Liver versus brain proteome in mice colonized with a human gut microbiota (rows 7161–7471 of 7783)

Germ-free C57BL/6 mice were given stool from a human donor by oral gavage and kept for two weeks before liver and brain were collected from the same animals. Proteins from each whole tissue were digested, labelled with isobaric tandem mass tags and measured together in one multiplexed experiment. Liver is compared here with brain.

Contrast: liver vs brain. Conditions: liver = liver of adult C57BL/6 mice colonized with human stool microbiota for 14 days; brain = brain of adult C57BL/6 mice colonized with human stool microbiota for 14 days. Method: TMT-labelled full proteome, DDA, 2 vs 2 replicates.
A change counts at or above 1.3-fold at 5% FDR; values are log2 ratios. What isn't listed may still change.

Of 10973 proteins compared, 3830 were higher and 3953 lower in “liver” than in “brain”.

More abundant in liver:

| gene name | name | log2 ratio | same direction in |
| --- | --- | --- | --- |
| Gtpbp8 | GTP-binding protein 8 | +0.4 | 2/2 |
| Timm44 | Mitochondrial import inner membrane translocase subunit TIM44 | +0.4 | 2/2 |
| Mier1 | Mesoderm induction early response protein 1 | +0.4 | 2/2 |
| Rint1 | RAD50-interacting protein 1 | +0.4 | 2/2 |
| Glb1 | Beta-galactosidase | +0.4 | 2/2 |
| Use1 | Vesicle transport protein USE1 | +0.4 | 2/2 |
| Cdc34 | Ubiquitin-conjugating enzyme E2 R1 | +0.4 | 2/2 |
| Ptprk | Receptor-type tyrosine-protein phosphatase kappa | +0.4 | 2/2 |
| Sco2 | Protein SCO2 homolog, mitochondrial | +0.4 | 2/2 |
| Pdxdc1 | Pyridoxal-dependent decarboxylase domain-containing protein 1 | +0.4 | 2/2 |
| Psmg2 | Proteasome assembly chaperone 2 | +0.4 | 2/2 |
| Prep | Prolyl endopeptidase | +0.4 | 2/2 |
| Jmjd6 | Bifunctional arginine demethylase and lysyl-hydroxylase JMJD6 | +0.4 | 2/2 |
| Pola1 | DNA polymerase alpha catalytic subunit | +0.4 | 2/2 |
| Iffo2 | Intermediate filament family orphan 2 | +0.4 | 2/2 |
| Nol11 | Nucleolar protein 11 | +0.4 | 2/2 |
| Cep350 | Centrosome-associated protein 350 | +0.4 | 2/2 |
| Glt1d1 | Glycosyltransferase 1 domain-containing protein 1 | +0.4 | 2/2 |
| St14 | Suppressor of tumorigenicity 14 protein homolog | +0.4 | 2/2 |
| Snrnp35 | U11/U12 small nuclear ribonucleoprotein 35 kDa protein | +0.4 | 2/2 |
| Pdcl3 | Phosducin-like protein 3 | +0.4 | 2/2 |
| Trim26 | Tripartite motif-containing protein 26 | +0.4 | 2/2 |
| Btnl9 | Butyrophilin-like protein 9 | +0.4 | 2/2 |
| Mpg | DNA-3-methyladenine glycosylase | +0.4 | 2/2 |
| Gzf1 | GDNF-inducible zinc finger protein 1 | +0.4 | 2/2 |
| Col15a1 | Collagen alpha-1(XV) chain | +0.4 | 2/2 |
| Cdkn2aip | CDKN2A-interacting protein | +0.4 | 2/2 |
| Supt4h1a | Transcription elongation factor SPT4-A | +0.4 | 2/2 |
| Brap | BRCA1-associated protein | +0.4 | 2/2 |
| Cbr1 | Carbonyl reductase [NADPH] 1 | +0.4 | 2/2 |
| Ppp2r3a | 3222402P14Rik protein | +0.4 | 2/2 |
| Taf4 | TATA-box-binding protein-associated factor 4 | +0.4 | 2/2 |
| Pik3cg | Phosphatidylinositol 4,5-bisphosphate 3-kinase catalytic subunit gamma isoform | +0.4 | 2/2 |
| Rpap2 | Putative RNA polymerase II subunit B1 CTD phosphatase Rpap2 | +0.4 | 2/2 |
| Xab2 | Pre-mRNA-splicing factor SYF1 | +0.4 | 2/2 |
| Fam3c | Protein FAM3C | +0.4 | 2/2 |
| Otud4 | OTU domain-containing protein 4 | +0.4 | 2/2 |
| Trim65 | E3 ubiquitin-protein ligase TRIM65 | +0.4 | 2/2 |
| Rin2 | Ras and Rab interactor 2 | +0.4 | 2/2 |
| Ndufaf1 | Complex I intermediate-associated protein 30, mitochondrial | +0.4 | 2/2 |
| Ints12 | Integrator complex subunit 12 | +0.4 | 2/2 |
| Skic3 | Superkiller complex protein 3 | +0.4 | 2/2 |
| Pttg1 | Securin | +0.4 | 2/2 |
| Fnta | Protein farnesyltransferase/geranylgeranyltransferase type-1 subunit alpha | +0.4 | 2/2 |
| Tmf1 | TATA element modulatory factor | +0.4 | 2/2 |
| Ndufa11 | NADH dehydrogenase [ubiquinone] 1 alpha subcomplex subunit 11 | +0.4 | 2/2 |
| Esam | Endothelial cell-selective adhesion molecule | +0.4 | 2/2 |
| Cbfb | Core-binding factor subunit beta | +0.4 | 2/2 |
| Unc119b | Protein unc-119 homolog B | +0.4 | 2/2 |
| Sdad1 | Protein SDA1 homolog | +0.4 | 2/2 |
| Glb1l2 | Beta-galactosidase-1-like protein 2 | +0.4 | 2/2 |
| Heatr1 | HEAT repeat-containing protein 1 | +0.4 | 2/2 |
| Usp36 | Ubiquitin carboxyl-terminal hydrolase 36 | +0.4 | 2/2 |
| Nol7 | U3 small nucleolar RNA-associated protein NOL7 | +0.4 | 2/2 |
| Npnt | Nephronectin | +0.4 | 2/2 |
| Itgb4 | Integrin beta-4 | +0.4 | 2/2 |
| Znf830 | Zinc finger protein 830 | +0.4 | 2/2 |
| Bcar3 | Breast cancer anti-estrogen resistance protein 3 homolog | +0.4 | 2/2 |
| Alg14 | UDP-N-acetylglucosamine transferase subunit ALG14 | +0.4 | 2/2 |
| Fap | Prolyl endopeptidase FAP | +0.4 | 2/2 |
| Rfc2 | Replication factor C subunit 2 | +0.4 | 2/2 |
| Hcfc2 | Host cell factor 2 | +0.4 | 2/2 |
| Mettl17 | Ribosome assembly protein METTL17, mitochondrial | +0.4 | 2/2 |
| Nradd | Death domain-containing membrane protein NRADD | +0.4 | 2/2 |
| Ndufaf6 | NADH dehydrogenase (ubiquinone) complex I, assembly factor 6 | +0.4 | 2/2 |
| S100a11 | Protein S100-A11 | +0.4 | 2/2 |
| Ilvbl | 2-hydroxyacyl-CoA lyase 2 | +0.4 | 2/2 |
| Mettl13 | eEF1A lysine and N-terminal methyltransferase | +0.4 | 2/2 |
| Btk | Tyrosine-protein kinase BTK | +0.4 | 2/2 |
| Snx2 | Sorting nexin-2 | +0.4 | 2/2 |
| Tmem139 | Transmembrane protein 139 | +0.4 | 2/2 |
| Stoml2 | Stomatin-like protein 2, mitochondrial | +0.4 | 2/2 |
| Yars2 | Tyrosine--tRNA ligase, mitochondrial | +0.4 | 2/2 |
| Plekha7 | Pleckstrin homology domain-containing family A member 7 | +0.4 | 2/2 |
| Gnb1l | Guanine nucleotide-binding protein subunit beta-like protein 1 | +0.4 | 2/2 |
| Cog1 | Conserved oligomeric Golgi complex subunit 1 | +0.4 | 2/2 |
| Rpa1 | Replication protein A 70 kDa DNA-binding subunit | +0.4 | 2/2 |
| Tfam | Transcription factor A, mitochondrial | +0.4 | 2/2 |
| Fndc3b | Fibronectin type III domain-containing protein 3B | +0.4 | 2/2 |
| Galnt3 | Polypeptide N-acetylgalactosaminyltransferase 3 | +0.4 | 2/2 |
| Pus7l | Pseudouridylate synthase PUS7L | +0.4 | 2/2 |
| Rasgrp3 | RAS, guanyl-releasing protein 3 | +0.4 | 2/2 |
| Serpina1f | Alpha-1-antitrypsin 1-6 | +0.4 | 2/2 |
| Tmem62 | Transmembrane protein 62 | +0.4 | 2/2 |
| Herc4 | Probable E3 ubiquitin-protein ligase HERC4 | +0.4 | 2/2 |
| Myorg | Myogenesis-regulating glycosidase | +0.4 | 2/2 |
| Commd3 | COMM domain-containing protein 3 | +0.4 | 2/2 |
| Parvb | Beta-parvin | +0.4 | 2/2 |
| Vps54 | Vacuolar protein sorting-associated protein 54 | +0.4 | 2/2 |
| Ngly1 | Peptide-N(4)-(N-acetyl-beta-glucosaminyl)asparagine amidase | +0.4 | 2/2 |
| Mesd | LRP chaperone MESD | +0.4 | 2/2 |
| Rabac1 | Prenylated Rab acceptor protein 1 | +0.4 | 2/2 |
| Acot2 | Acyl-coenzyme A thioesterase 2, mitochondrial | +0.4 | 2/2 |
| Gtf2e2 | General transcription factor IIE subunit 2 | +0.4 | 2/2 |
| Icam2 | Intercellular adhesion molecule 2 | +0.4 | 2/2 |
| Sarg | Specifically androgen-regulated gene protein | +0.4 | 2/2 |
| Dock6 | Dedicator of cytokinesis protein 6 | +0.4 | 2/2 |
| Stt3b | Dolichyl-diphosphooligosaccharide--protein glycosyltransferase subunit STT3B | +0.4 | 2/2 |
| Tuft1 | Tuftelin | +0.4 | 2/2 |
| Raver1 | Ribonucleoprotein PTB-binding 1 | +0.4 | 2/2 |
| Grwd1 | Glutamate-rich WD repeat-containing protein 1 | +0.4 | 2/2 |
| Tmem70 | Transmembrane protein 70, mitochondrial | +0.4 | 2/2 |
| Knop1 | Lysine-rich nucleolar protein 1 | +0.4 | 2/2 |
| Resf1 | Retroelement silencing factor 1 | +0.4 | 2/2 |
| Gemin2 | Gem-associated protein 2 | +0.4 | 2/2 |
| Gimap8 | GTPase IMAP family member 8 | +0.4 | 2/2 |
| Cdhr2 | Cadherin-related family member 2 | +0.4 | 2/2 |
| Gigyf2 | GRB10-interacting GYF protein 2 | +0.4 | 2/2 |
| Cdk5rap1 | Mitochondrial tRNA methylthiotransferase CDK5RAP1 | +0.4 | 2/2 |
| Czib | CXXC motif containing zinc binding protein | +0.4 | 2/2 |
| Gipc3 | PDZ domain-containing protein GIPC3 | +0.4 | 2/2 |
| Nemf | Ribosome quality control complex subunit NEMF | +0.4 | 2/2 |
| Traf5 | TNF receptor-associated factor 5 | +0.4 | 2/2 |
| Ythdf3 | YTH domain-containing family protein 3 | +0.4 | 2/2 |
| Rock1 | Rho-associated protein kinase 1 | +0.4 | 2/2 |
| Taf11 | Transcription initiation factor TFIID subunit 11 | +0.4 | 2/2 |
| Nek8 | Serine/threonine-protein kinase Nek8 | +0.4 | 2/2 |
| Mtg1 | Mitochondrial ribosome-associated GTPase 1 | +0.4 | 2/2 |
| Osgep | tRNA N6-adenosine threonylcarbamoyltransferase | +0.4 | 2/2 |
| Kansl1 | KAT8 regulatory NSL complex subunit 1 | +0.4 | 2/2 |
| Fahd1 | Oxaloacetate tautomerase FAHD1, mitochondrial | +0.4 | 2/2 |
| Fbxo9 | F-box only protein 9 | +0.4 | 2/2 |
| Ltn1 | E3 ubiquitin-protein ligase listerin | +0.4 | 2/2 |
| Ppp6r1 | Serine/threonine-protein phosphatase 6 regulatory subunit 1 | +0.4 | 2/2 |
| Scfd2 | Sec1 family domain-containing protein 2 | +0.4 | 2/2 |
| Sfswap | Splicing factor, suppressor of white-apricot homolog | +0.4 | 2/2 |
| Garre1 | Granule-associated Rac and RHOG effector 1 | +0.4 | 2/2 |
| Siah2 | E3 ubiquitin-protein ligase SIAH2 | +0.4 | 2/2 |
| Bloc1s5 | Biogenesis of lysosome-related organelles complex 1 subunit 5 | +0.4 | 2/2 |
| Mrm2 | rRNA methyltransferase 2, mitochondrial | +0.4 | 2/2 |
| Hltf | Helicase-like transcription factor | +0.4 | 2/2 |
| Mroh1 | Maestro heat-like repeat-containing protein family member 1 | +0.4 | 2/2 |
| Zranb1 | Ubiquitin thioesterase Zranb1 | +0.4 | 2/2 |
| Mcm3ap | Germinal-center associated nuclear protein | +0.4 | 2/2 |
| Tmem33 | Transmembrane protein 33 | +0.4 | 2/2 |
| Zfp384 | Zinc finger protein 384 | +0.4 | 2/2 |
| Pde1c | Dual specificity calcium/calmodulin-dependent 3',5'-cyclic nucleotide phosphodiesterase 1C | +0.4 | 2/2 |
| Ccnt1 | Cyclin-T1 | +0.4 | 2/2 |
| Mapkapk3 | MAP kinase-activated protein kinase 3 | +0.4 | 2/2 |
| Ptpro | Receptor-type tyrosine-protein phosphatase O | +0.4 | 2/2 |
| Cradd | Death domain-containing protein CRADD | +0.4 | 2/2 |
| Dcakd | Dephospho-CoA kinase domain-containing protein | +0.4 | 2/2 |
| Znf654 | Zinc finger protein 654 | +0.4 | 2/2 |
| Emc9 | ER membrane protein complex subunit 9 | +0.4 | 2/2 |
| Zc3h14 | Zinc finger CCCH domain-containing protein 14 | +0.4 | 2/2 |
| Gnl2 | Nucleolar GTP-binding protein 2 | +0.4 | 2/2 |
| Lrp2 | Low-density lipoprotein receptor-related protein 2 | +0.4 | 2/2 |
| Lins1 | Protein Lines homolog 1 | +0.4 | 2/2 |
| Fam83g | Protein FAM83G | +0.4 | 2/2 |
| Sbno2 | Protein strawberry notch homolog 2 | +0.4 | 2/2 |
| Sesn3 | Sestrin-3 | +0.4 | 2/2 |
| Hax1 | HCLS1-associated protein X-1 | +0.4 | 2/2 |
| Exosc9 | Exosome complex component RRP45 | +0.4 | 2/2 |
| Ociad1 | OCIA domain-containing protein 1 | +0.4 | 2/2 |
| Rsad2 | S-adenosylmethionine-dependent nucleotide dehydratase RSAD2 | +0.4 | 2/2 |

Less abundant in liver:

| gene | name | log2 ratio | same direction in |
| --- | --- | --- | --- |
| Cep131 | Centrosomal protein of 131 kDa | -0.5 | 2/2 |
| Atf2 | Cyclic AMP-dependent transcription factor ATF-2 | -0.5 | 2/2 |
| Exoc3l4 | Exocyst complex component 3-like protein 4 | -0.5 | 2/2 |
| Smad3 | Mothers against decapentaplegic homolog 3 | -0.5 | 2/2 |
| Crybg1 | Crystallin beta-gamma domain-containing 1 | -0.5 | 2/2 |
| Stard3nl | STARD3 N-terminal-like protein | -0.5 | 2/2 |
| Cmpk2 | UMP-CMP kinase 2, mitochondrial | -0.5 | 2/2 |
| Slc27a4 | Long-chain fatty acid transport protein 4 | -0.5 | 2/2 |
| Sdr39u1 | Epimerase family protein SDR39U1 | -0.5 | 2/2 |
| Epc2 | Enhancer of polycomb homolog 2 | -0.5 | 2/2 |
| Gmpr2 | GMP reductase 2 | -0.5 | 2/2 |
| Nipal2 | NIPA-like protein 2 | -0.5 | 2/2 |
| Plin1 | Perilipin-1 | -0.5 | 2/2 |
| Zdhhc5 | Palmitoyltransferase ZDHHC5 | -0.5 | 2/2 |
| Gipc1 | PDZ domain-containing protein GIPC1 | -0.5 | 2/2 |
| Ubtd2 | Ubiquitin domain-containing protein 2 | -0.5 | 2/2 |
| Cfl2 | Cofilin-2 | -0.5 | 2/2 |
| Ecel1 | Endothelin-converting enzyme-like 1 | -0.5 | 2/2 |
| Gtpbp1 | GTP-binding protein 1 | -0.5 | 2/2 |
| Mpdz | Multiple PDZ domain protein | -0.5 | 2/2 |
| Pdlim4 | PDZ and LIM domain protein 4 | -0.5 | 2/2 |
| Ogdh | 2-oxoglutarate dehydrogenase complex component E1 | -0.5 | 2/2 |
| Brd4 | Bromodomain-containing protein 4 | -0.5 | 2/2 |
| Zmym2 | Zinc finger MYM-type protein 2 | -0.5 | 2/2 |
| Slc39a8 | Metal cation symporter ZIP8 | -0.5 | 2/2 |
| Pde11a | Dual 3',5'-cyclic-AMP and -GMP phosphodiesterase 11A | -0.5 | 2/2 |
| Cavin1 | Caveolae-associated protein 1 | -0.5 | 2/2 |
| Arhgap6 | Rho GTPase-activating protein 6 | -0.5 | 2/2 |
| Clec16a | Protein CLEC16A | -0.5 | 2/2 |
| Prkcz | Protein kinase C zeta type | -0.5 | 2/2 |
| St8sia1 | Alpha-N-acetylneuraminide alpha-2,8-sialyltransferase | -0.5 | 2/2 |
| Znf346 | Zinc finger protein 346 | -0.5 | 2/2 |
| Yaf2 | YY1-associated factor 2 | -0.5 | 2/2 |
| Ctbp2 | C-terminal-binding protein 2 | -0.5 | 2/2 |
| Pld1 | Phospholipase D1 | -0.5 | 2/2 |
| Clcn2 | Chloride channel protein 2 | -0.5 | 2/2 |
| Cfdp1 | Craniofacial development protein 1 | -0.5 | 2/2 |
| Vps18 | Vacuolar protein sorting-associated protein 18 homolog | -0.5 | 2/2 |
| Pars2 | Probable proline--tRNA ligase, mitochondrial | -0.5 | 2/2 |
| Ptges | Prostaglandin E synthase | -0.5 | 2/2 |
| Emilin2 | EMILIN-2 | -0.5 | 2/2 |
| Ddah2 | Putative hydrolase DDAH2 | -0.5 | 2/2 |
| Nicn1 | Nicolin-1 | -0.5 | 2/2 |
| N4bp3 | NEDD4-binding protein 3 | -0.5 | 2/2 |
| Mtres1 | Mitochondrial transcription rescue factor 1 | -0.5 | 2/2 |
| Pgam2 | Phosphoglycerate mutase 2 | -0.5 | 2/2 |
| Crip2 | Cysteine-rich protein 2 | -0.5 | 2/2 |
| Rassf1 | Ras association domain-containing protein 1 | -0.5 | 2/2 |
| Ndufa12 | NADH dehydrogenase [ubiquinone] 1 alpha subcomplex subunit 12 | -0.5 | 2/2 |
| Cryzl1 | Quinone oxidoreductase-like protein 1 | -0.5 | 2/2 |
| Srsf7 | Serine/arginine-rich splicing factor 7 | -0.5 | 2/2 |
| Pwwp3a | PWWP domain-containing DNA repair factor 3A | -0.5 | 2/2 |
| Crebbp | Histone lysine acetyltransferase CREBBP | -0.5 | 2/2 |
| Spry3 | Protein sprouty homolog 3 | -0.5 | 2/2 |
| Erc1 | ELKS/Rab6-interacting/CAST family member 1 | -0.5 | 2/2 |
| Tle5 | TLE family member 5 | -0.5 | 2/2 |
| Tlnrd1 | Talin rod domain-containing protein 1 | -0.5 | 2/2 |
| Sec14l1 | SEC14-like protein 1 | -0.5 | 2/2 |
| Mtor | Serine/threonine-protein kinase mTOR | -0.5 | 2/2 |
| Plekhb2 | Pleckstrin homology domain-containing family B member 2 | -0.5 | 2/2 |
| Cerk | Ceramide kinase | -0.5 | 2/2 |
| Cdc42ep2 | Cdc42 effector protein 2 | -0.5 | 2/2 |
| Sdk1 | Protein sidekick-1 | -0.5 | 2/2 |
| Timm10b | Mitochondrial import inner membrane translocase subunit Tim10 B | -0.5 | 2/2 |
| Znf668 | Zinc finger protein 668 | -0.5 | 2/2 |
| Tsn | Translin | -0.5 | 2/2 |
| Hif1an | Hypoxia-inducible factor 1-alpha inhibitor | -0.5 | 2/2 |
| Rusc2 | AP-4 complex accessory subunit RUSC2 | -0.5 | 2/2 |
| Rtn4rl1 | Reticulon-4 receptor-like 1 | -0.5 | 2/2 |
| Atg13 | Autophagy-related protein 13 | -0.5 | 2/2 |
| Gmeb2 | Glucocorticoid modulatory element-binding protein 2 | -0.5 | 2/2 |
| Thumpd1 | THUMP domain-containing protein 1 | -0.5 | 2/2 |
| Mtch1 | Mitochondrial carrier homolog 1 | -0.5 | 2/2 |
| Elp1 | Elongator complex protein 1 | -0.5 | 2/2 |
| Akr1b10 | Aldo-keto reductase family 1, member B10 (aldose reductase) | -0.5 | 2/2 |
| Syt3 | Synaptotagmin-3 | -0.5 | 2/2 |
| Ndufaf5 | Arginine-hydroxylase NDUFAF5, mitochondrial | -0.5 | 2/2 |
| Nudc | Nuclear migration protein nudC | -0.5 | 2/2 |
| Sec24b | Sec24-related gene family, member B (S. cerevisiae) | -0.5 | 2/2 |
| Il17ra | Interleukin-17 receptor A | -0.5 | 2/2 |
| Retreg1 | Reticulophagy regulator 1 | -0.5 | 2/2 |
| Zkscan16 | Zinc finger with KRAB and SCAN domains 16 | -0.5 | 2/2 |
| Pnn | Pinin | -0.5 | 2/2 |
| Iffo1 | Non-homologous end joining factor IFFO1 | -0.5 | 2/2 |
| Sh3bp4 | SH3 domain-binding protein 4 | -0.5 | 2/2 |
| Vps11 | Vacuolar protein sorting-associated protein 11 homolog | -0.5 | 2/2 |
| Kidins220 | Kinase D-interacting substrate 220 | -0.5 | 2/2 |
| Rasd2 | GTP-binding protein Rhes | -0.5 | 2/2 |
| Gca | Grancalcin | -0.5 | 2/2 |
| Wwox | WW domain-containing oxidoreductase | -0.5 | 2/2 |
| Abcd2 | ATP-binding cassette sub-family D member 2 | -0.5 | 2/2 |
| Fam184a | Family with sequence similarity 184, member A | -0.5 | 2/2 |
| Irs2 | Insulin receptor substrate 2 | -0.5 | 2/2 |
| Dusp28 | Dual specificity phosphatase 28 | -0.5 | 2/2 |
| Gpc4 | Glypican-4 | -0.5 | 2/2 |
| Rora | Nuclear receptor ROR-alpha | -0.5 | 2/2 |
| Rpusd2 | Pseudouridylate synthase RPUSD2 | -0.5 | 2/2 |
| Rsrc1 | Serine/Arginine-related protein 53 | -0.5 | 2/2 |
| Tbcd | Tubulin-specific chaperone D | -0.5 | 2/2 |
| Ulk3 | Serine/threonine-protein kinase ULK3 | -0.5 | 2/2 |
| Itpa | Inosine triphosphate pyrophosphatase | -0.5 | 2/2 |
| Htatsf1 | 17S U2 SnRNP complex component HTATSF1 | -0.5 | 2/2 |
| Cspg4 | Chondroitin sulfate proteoglycan 4 | -0.5 | 2/2 |
| Lzic | Protein LZIC | -0.5 | 2/2 |
| Hnrnpa1 | Heterogeneous nuclear ribonucleoprotein A1 | -0.5 | 2/2 |
| Dnaaf2 | Protein kintoun | -0.5 | 2/2 |
| Sema4b | Semaphorin-4B | -0.5 | 2/2 |
| Klhl3 | Kelch-like protein 3 | -0.5 | 2/2 |
| Pik3cd | Phosphatidylinositol 4,5-bisphosphate 3-kinase catalytic subunit delta isoform | -0.5 | 2/2 |
| Rps6ka4 | Ribosomal protein S6 kinase alpha-4 | -0.5 | 2/2 |
| Tnk2 | Activated CDC42 kinase 1 | -0.5 | 2/2 |
| Rcc2 | Protein RCC2 | -0.5 | 2/2 |
| Pdzd2 | PDZ domain-containing 2 | -0.5 | 2/2 |
| Ccdc30 | Coiled-coil domain-containing protein 30 | -0.5 | 2/2 |
| Doc2b | Double C2-like domain-containing protein beta | -0.5 | 2/2 |
| Araf | Serine/threonine-protein kinase A-Raf | -0.5 | 2/2 |
| Prkch | Protein kinase C eta type | -0.5 | 2/2 |
| Srsf2 | Serine/arginine-rich splicing factor 2 | -0.5 | 2/2 |
| Exd2 | Exonuclease 3'-5' domain-containing protein 2 | -0.5 | 2/2 |
| Cops2 | COP9 signalosome complex subunit 2 | -0.5 | 2/2 |
| Efemp2 | EGF-containing fibulin-like extracellular matrix protein 2 | -0.5 | 2/2 |
| Rnf166 | E3 ubiquitin-protein ligase RNF166 | -0.5 | 2/2 |
| Brd2 | Bromodomain-containing protein 2 | -0.5 | 2/2 |
| Fam168a | Protein FAM168A | -0.5 | 2/2 |
| Acap2 | Arf-GAP with coiled-coil, ANK repeat and PH domain-containing protein 2 | -0.5 | 2/2 |
| Lurap1 | Leucine rich adaptor protein 1 | -0.5 | 2/2 |
| Pbp2 | Phosphatidylethanolamine-binding protein 2 | -0.5 | 2/2 |
| Nono | Non-POU domain-containing octamer-binding protein | -0.5 | 2/2 |
| Herc1 | HECT and RLD domain-containing E3 ubiquitin protein ligase family member 1 | -0.5 | 2/2 |
| Phip | PH-interacting protein | -0.5 | 2/2 |
| Rtf1 | RNA polymerase-associated protein RTF1 homolog | -0.5 | 2/2 |
| Zcchc18 | Zinc finger CCHC domain-containing protein 18 | -0.5 | 2/2 |
| Adam10 | Disintegrin and metalloproteinase domain-containing protein 10 | -0.5 | 2/2 |
| Dpp8 | Dipeptidyl peptidase 8 | -0.5 | 2/2 |
| Atxn1l | Ataxin-1-like | -0.5 | 2/2 |
| Cd2bp2 | CD2 antigen cytoplasmic tail-binding protein 2 | -0.5 | 2/2 |
| Fbxo44 | F-box only protein 44 | -0.5 | 2/2 |
| Shisa4 | Protein shisa-4 | -0.5 | 2/2 |
| Xpo1 | Exportin-1 | -0.5 | 2/2 |
| Snapc4 | snRNA-activating protein complex subunit 4 | -0.5 | 2/2 |
| Tomm22 | Mitochondrial import receptor subunit TOM22 homolog | -0.5 | 2/2 |
| Arln | Sarcoplasmic/endoplasmic reticulum calcium ATPase regulator ARLN | -0.5 | 2/2 |
| Epg5 | Ectopic P granules protein 5 homolog | -0.5 | 2/2 |
| Dnajc15 | DnaJ homolog subfamily C member 15 | -0.5 | 2/2 |
| Man2a2 | Alpha-mannosidase 2x | -0.5 | 2/2 |
| Nqo1 | NAD(P)H dehydrogenase [quinone] 1 | -0.5 | 2/2 |
| Bbln | Bublin coiled-coil protein | -0.5 | 2/2 |
| Inf2 | Inverted formin-2 | -0.5 | 2/2 |
| Zbtb7a | Zinc finger and BTB domain-containing protein 7A | -0.5 | 2/2 |
| Wars1 | Tryptophan--tRNA ligase, cytoplasmic | -0.5 | 2/2 |
| Crb2 | Protein crumbs homolog 2 | -0.5 | 2/2 |
| Mief1 | Mitochondrial dynamics protein MID51 | -0.5 | 2/2 |
| Fbxo42 | F-box only protein 42 | -0.5 | 2/2 |
| Wdr55 | WD repeat-containing protein 55 | -0.5 | 2/2 |
| Lasp1 | LIM and SH3 domain protein 1 | -0.5 | 2/2 |
| Hk2 | Hexokinase-2 | -0.5 | 2/2 |